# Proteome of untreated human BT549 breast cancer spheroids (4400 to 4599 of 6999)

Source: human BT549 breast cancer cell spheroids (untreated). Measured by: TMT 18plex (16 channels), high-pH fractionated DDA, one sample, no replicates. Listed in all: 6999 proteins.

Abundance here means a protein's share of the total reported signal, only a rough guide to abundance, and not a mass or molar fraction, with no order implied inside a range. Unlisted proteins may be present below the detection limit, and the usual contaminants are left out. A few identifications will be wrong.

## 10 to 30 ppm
ATP-binding cassette sub-family A member 2 (ABCA2); Alpha/beta hydrolase domain-containing protein 17B (ABHD17B); Acyl-CoA dehydrogenase family member 11 (ACAD11); Acyl-coenzyme A thioesterase 13 (ACOT13); 1-acyl-sn-glycerol-3-phosphate acyltransferase gamma (AGPAT3); Alkyldihydroxyacetonephosphate synthase, peroxisomal (AGPS); Ankyrin repeat domain-containing protein 13A (ANKRD13A); tRNA endonuclease ANKZF1 (ANKZF1); AP-1 complex subunit sigma-2 (AP1S2); Arf-GAP with Rho-GAP domain, ANK repeat and PH domain-containing protein 1 (ARAP1); Brefeldin A-inhibited guanine nucleotide-exchange protein 3 (ARFGEF3); Arginase-2, mitochondrial (ARG2); ADP-ribosylation factor-like protein 1 (ARL1); Autophagy-related protein 13 (ATG13); B-cell CLL/lymphoma 9-like protein (BCL9L); Serine/threonine-protein kinase B-raf (BRAF); BRCA1-associated protein (BRAP); Mitotic checkpoint serine/threonine-protein kinase BUB1 beta (BUB1B); Uncharacterized protein C11orf98 (C11orf98); UPF0538 protein C2orf76 (C2orf76).
UPF0489 protein C5orf22 (C5orf22); Cell adhesion molecule 1 (CADM1); Guided entry of tail-anchored proteins factor CAMLG (CAMLG); Coiled-coil domain-containing protein 77 (CCDC77); Coiled-coil domain-containing protein 91 (CCDC91); Cyclin-T1 (CCNT1); Cadherin-3 (CDH3); Cilia- and flagella-associated protein 36 (CFAP36); Chromatin assembly factor 1 subunit A (CHAF1A); CKLF-like MARVEL transmembrane domain-containing protein 6 (CMTM6); Cytochrome c oxidase assembly factor 1 homolog (COA1); COMM domain-containing protein 3 (COMMD3); COMM domain-containing protein 7 (COMMD7); COP9 signalosome complex subunit 7b (COPS7B); Cysteine and glycine-rich protein 2 (CSRP2); Cleavage stimulation factor subunit 2 (CSTF2); CUE domain-containing protein 2 (CUEDC2); CXXC-type zinc finger protein 1 (CXXC1); Transmembrane ascorbate-dependent reductase CYB561 (CYB561); Probable ATP-dependent RNA helicase DDX59 (DDX59).
Dihydroorotate dehydrogenase (quinone), mitochondrial (DHODH); ATP-dependent RNA helicase DHX33 (DHX33); DnaJ homolog subfamily C member 16 (DNAJC16); tRNA-dihydrouridine(20) synthase [NAD(P)+]-like (DUS2); Cytoplasmic dynein 2 heavy chain 1 (DYNC2H1); Probable RNA-binding protein EIF1AD (EIF1AD); ELMO domain-containing protein 2 (ELMOD2); (Bos taurus) 68 kDa protein (ENSEMBL:ENSBTAP00000023055); EGF domain-specific O-linked N-acetylglucosamine transferase (EOGT); Epsin-2 (EPN2); Protein phosphatase EYA3 (EYA3); Protein FAM177A1 (FAM177A1); Protein FAM210A (FAM210A); FAST kinase domain-containing protein 2, mitochondrial (FASTKD2); F-BAR and double SH3 domains protein 1 (FCHSD1); Tyrosine-protein kinase Fer (FER); Fibroblast growth factor receptor 3 (FGFR3); Four and a half LIM domains protein 1 (FHL1); Protein FRA10AC1 (FRA10AC1); Gamma-aminobutyric acid receptor-associated protein-like 1 (GABARAPL1).
Galactose mutarotase (GALM); Polypeptide N-acetylgalactosaminyltransferase 11 (GALNT11); Polypeptide N-acetylgalactosaminyltransferase 3 (GALNT3); Galactose-1-phosphate uridylyltransferase (GALT); Gigaxonin (GAN); Transcriptional repressor p66-alpha (GATAD2A); DNA replication complex GINS protein PSF2 (GINS2); Beta-galactosidase (GLB1); Guanine nucleotide-binding protein-like 3-like protein (GNL3L); G patch domain-containing protein 8 (GPATCH8); Glypican-1 (GPC1); Protein GPR107 (GPR107); Maleylacetoacetate isomerase (GSTZ1); Putative GTP-binding protein 6 (GTPBP6); HEAT repeat-containing protein 3 (HEATR3); Protein HEG homolog 1 (HEG1); Protein HIRA (HIRA); Biotin--protein ligase (HLCS); Abasic site processing protein HMCES (HMCES); SWI/SNF-related matrix-associated actin-dependent regulator of chromatin subfamily E member 1-related (HMG20B).
Indoleamine 2,3-dioxygenase 1 (IDO1); Intraflagellar transport protein 140 homolog (IFT140); Intraflagellar transport protein 27 homolog (IFT27); Insulin-like growth factor 1 receptor (IGF1R); Integrator complex subunit 10 (INTS10); Insulin receptor substrate 1 (IRS1); Pre-mRNA-splicing factor ISY1 homolog (ISY1); Inositol 1,4,5-trisphosphate-gated calcium channel ITPR1 (ITPR1); KH domain-containing, RNA-binding, signal transduction-associated protein 3 (KHDRBS3); Protein KRI1 homolog (KRI1); Leucine-rich repeat protein 1 (LRR1); Leucine-rich repeat-containing protein 14 (LRRC14); Macoilin (MACO1); Mitogen-activated protein kinase 8 (MAPK8); MAP kinase-activated protein kinase 3 (MAPKAPK3); Acyl-coenzyme A thioesterase MBLAC2 (MBLAC2); Muscleblind-like protein 1 (MBNL1); Germinal-center associated nuclear protein (MCM3AP); Enoyl-[acyl-carrier-protein] reductase, mitochondrial (MECR); Mediator of RNA polymerase II transcription subunit 22 (MED22).
Malonyl-CoA decarboxylase, mitochondrial (MLYCD); CDK-activating kinase assembly factor MAT1 (MNAT1); MOB kinase activator 2 (MOB2); Large ribosomal subunit protein uL23m (MRPL23); Large ribosomal subunit protein mL51 (MRPL51); Mitochondrial fission process protein 1 (MTFP1); Methenyltetrahydrofolate synthase domain-containing protein (MTHFSD); Arylamine N-acetyltransferase 1 (NAT1); Protein NDRG2 (NDRG2); NADH dehydrogenase [ubiquinone] 1 subunit C1, mitochondrial (NDUFC1); E3 ubiquitin-protein ligase NEDD4 (NEDD4); Neuroguidin (NGDN); NHS-like protein 3 (NHSL3); Notchless protein homolog 1 (NLE1); Nucleoplasmin-3 (NPM3); Ribosome biogenesis protein NSA2 homolog (NSA2); Diphosphoinositol polyphosphate phosphohydrolase 3-alpha (NUDT10); 3-oxoacyl-[acyl-carrier-protein] synthase, mitochondrial (OXSM); Proteasomal ATPase-associated factor 1 (PAAF1); Protein-L-isoaspartate O-methyltransferase domain-containing protein 1 (PCMTD1).
Myomegalin (PDE4DIP); CDP-diacylglycerol--glycerol-3-phosphate 3-phosphatidyltransferase, mitochondrial (PGS1); Phosphorylase b kinase gamma catalytic chain, liver/testis isoform (PHKG2); Pleckstrin homology-like domain family A member 2 (PHLDA2); Phospholipase D1 (PLD1); Phospholipase D2 (PLD2); DNA-directed RNA polymerase, mitochondrial (POLRMT); Protein phosphatase 1H (PPM1H); Serine/threonine-protein phosphatase 4 regulatory subunit 1 (PPP4R1); Protein arginine N-methyltransferase 7 (PRMT7); Exopolyphosphatase PRUNE1 (PRUNE1); Polypyrimidine tract-binding protein 3 (PTBP3); Pseudouridine-5'-phosphatase (PUDP); Peroxisomal membrane protein 4 (PXMP4); Ras-related protein Rab-4B (RAB4B); Geranylgeranyl transferase type-2 subunit beta (RABGGTB); RAF proto-oncogene serine/threonine-protein kinase (RAF1); Ral GTPase-activating protein subunit alpha-2 (RALGAPA2); DNA-binding protein RFX5 (RFX5); Regulator of G-protein signaling 19 (RGS19).
RecQ-mediated genome instability protein 2 (RMI2); E3 ubiquitin-protein ligase RNF123 (RNF123); Ribonuclease P protein subunit p38 (RPP38); RWD domain-containing protein 4 (RWDD4); Selenocysteine lyase (SCLY); Secernin-3 (SCRN3); Syndecan-2 (SDC2); Serine dehydratase-like (SDSL); Splicing factor 3B subunit 4 (SF3B4); Solute carrier family 25 member 32 (SLC25A32); Equilibrative nucleoside transporter 1 (SLC29A1); Solute carrier family 2, facilitated glucose transporter member 1 (SLC2A1); Solute carrier family 67 member A1 (SLC67A1); SWI/SNF-related matrix-associated actin-dependent regulator of chromatin subfamily E member 1 (SMARCE1); U1 small nuclear ribonucleoprotein C (SNRPC); Small nuclear ribonucleoprotein E (SNRPE); Ankyrin repeat domain-containing protein SOWAHC (SOWAHC); Nuclear autoantigen Sp-100 (SP100); Sperm-associated antigen 7 (SPAG7); Protein spinster homolog 1 (SPNS1).
Serine racemase (SRR); RNA polymerase II subunit A C-terminal domain phosphatase SSU72 (SSU72); StAR-related lipid transfer protein 3 (STARD3); Striatin-4 (STRN4); SURP and G-patch domain-containing protein 1 (SUGP1); Small ubiquitin-related modifier 1 (SUMO1); Sulfite oxidase, mitochondrial (SUOX); TAF6-like RNA polymerase II p300/CBP-associated factor-associated factor 65 kDa subunit 6L (TAF6L); Protein TANC2 (TANC2); Serine/threonine-protein kinase TAO3 (TAOK3); Telomeric repeat-binding factor 2-interacting protein 1 (TERF2IP); Tight junction-associated protein 1 (TJAP1); Transmembrane protein 106B (TMEM106B); Transmembrane protein 41A (TMEM41A); Thymosin beta-4 (TMSB4X); Trinucleotide repeat-containing gene 6B protein (TNRC6B); Tonsoku-like protein (TONSL); Trafficking protein particle complex subunit 2-like protein (TRAPPC2L); Trafficking protein particle complex subunit 9 (TRAPPC9); Tripartite motif-containing protein 16 (TRIM16).
Tripartite motif-containing protein 67 (TRIM67); tRNA (uracil-5-)-methyltransferase homolog A (TRMT2A); Transient receptor potential cation channel subfamily V member 5 (TRPV5); Pseudouridylate synthase TRUB1 (TRUB1); Golgi apparatus membrane protein TVP23 homolog C (TVP23C); Thymidylate synthase (TYMS); Peroxisomal leader peptide-processing protease (TYSND1); S-adenosyl-L-methionine-dependent tRNA 4-demethylwyosine synthase TYW1 (TYW1); Ubiquitin-conjugating enzyme E2 A (UBE2A); Ubiquitin/ISG15-conjugating enzyme E2 L6 (UBE2L6); Uridine-cytidine kinase-like 1 (UCKL1); E3 ubiquitin-protein ligase UHRF2 (UHRF2); BRCA1-A complex subunit RAP80 (UIMC1); Ubiquitin carboxyl-terminal hydrolase 27 (USP27X); WD and tetratricopeptide repeats protein 1 (WDTC1); NEDD4-like E3 ubiquitin-protein ligase WWP2 (WWP2); Solute carrier family 53 member 1 (XPR1); Protein YIPF1 (YIPF1); Splicing factor YJU2 (YJU2); Zinc finger HIT domain-containing protein 2 (ZNHIT2).